## Drosophila melanogaster RNA helicase (Rhau)

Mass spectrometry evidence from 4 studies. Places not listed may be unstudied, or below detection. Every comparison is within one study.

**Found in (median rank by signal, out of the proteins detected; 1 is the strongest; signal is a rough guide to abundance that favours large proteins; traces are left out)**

larva — rank 2800 of 5000 (1 study)
prepupa — rank 3400 of 6900 (1 study)
testis — rank 3500 of 5700 (1 study)

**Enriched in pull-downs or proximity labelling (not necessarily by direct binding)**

UV crosslinked vs non-crosslinked — oligo-dT polyA+ RNA pull-downs from Drosophila S2 cells — 110x (n=3)
formaldehyde crosslinked vs non-crosslinked — oligo-dT polyA+ RNA pull-downs from Drosophila S2 cells — 20x (n=3)
poly(I:C) vs poly(C) — nucleic acid affinity pull-downs from lysates of Drosophila melanogaster S2 cells — 2x (n=4)